== COX7C (Cytochrome c oxidase subunit 7C, mitochondrial) in Sus scrofa ==

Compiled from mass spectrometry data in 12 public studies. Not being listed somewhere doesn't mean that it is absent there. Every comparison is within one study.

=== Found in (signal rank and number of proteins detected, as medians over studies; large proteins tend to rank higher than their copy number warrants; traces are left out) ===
• longissimus dorsi muscle [#180 of 5100 (1 study)]
• right atrium [#230 of 5200 (1 study)]
• pancreatic ductal organoids [#390 of 8300 (1 study)]
• heart left ventricle [#300 of 3500 (1 study)]
• left atrium [#430 of 5200 (1 study)]
• right ventricle [#440 of 5000 (1 study)]
• left ventricle [#550 of 5000 (1 study)]
• pancreas [#1100 of 6900 (1 study)]
• WSL cells [#930 of 3000 (1 study)]
• heart [#890 of 1400 (1 study)]
• caudate nucleus [#1900 of 5100 (1 study)]
• granulosa cells [#1900 of 3700 (2 studies, 1300 to 2600)]
• anterior pituitary cells [#2700 of 6400 (1 study)]

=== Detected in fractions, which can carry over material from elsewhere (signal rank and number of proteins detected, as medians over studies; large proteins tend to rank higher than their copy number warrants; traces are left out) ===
• liver, microsomes [#400 of 1800 (1 study)]

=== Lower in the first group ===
• 6 months vs 0 months old, large-body Lijiang pigs, in longissimus dorsi muscle of large-body Lijiang pigs: 2.1x (n=3)
• 6 months vs 0 months old, small-body Lijiang pigs, in longissimus dorsi muscle of small-body Lijiang pigs: 3.1x (n=3)